Title: Tc00.1047053511367.129 (Thioesterase domain-containing protein), Trypanosoma cruzi [Q4DYH8]

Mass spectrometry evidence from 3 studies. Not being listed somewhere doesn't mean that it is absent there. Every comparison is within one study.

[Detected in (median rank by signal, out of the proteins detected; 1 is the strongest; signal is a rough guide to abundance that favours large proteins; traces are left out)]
epimastigotes	rank 890 of 7500 (1 study)
trypomastigotes	rank 1200 of 3400 (1 study)
cultured cells	rank 1100 of 1900 (1 study)
amastigotes	rank 1800 of 4700 (1 study)

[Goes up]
Trypanosoma cruzi Sylvio X10 metacyclic trypomastigotes purified from culture vs Trypanosoma cruzi Sylvio X10 epimastigotes from axenic culture; metacyclic trypomastigotes vs epimastigotes: 4.2-fold (n=4)
Trypanosoma cruzi Sylvio X10 amastigotes purified from infected H9-C2 cardiomyocyte cultures vs Trypanosoma cruzi Sylvio X10 epimastigotes from axenic culture; amastigotes vs epimastigotes: 4.2-fold (n=4)
Trypanosoma cruzi Sylvio X10 cell culture-derived trypomastigotes from infected H9-C2 cardiomyocyte cultures vs Trypanosoma cruzi Sylvio X10 epimastigotes from axenic culture; cell-derived trypomastigotes vs epimastigotes: 4.8-fold (n=4)

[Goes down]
Trypanosoma cruzi CL Brener parasites; amastigote vs epimastigote stage: 2.5-fold (n=8)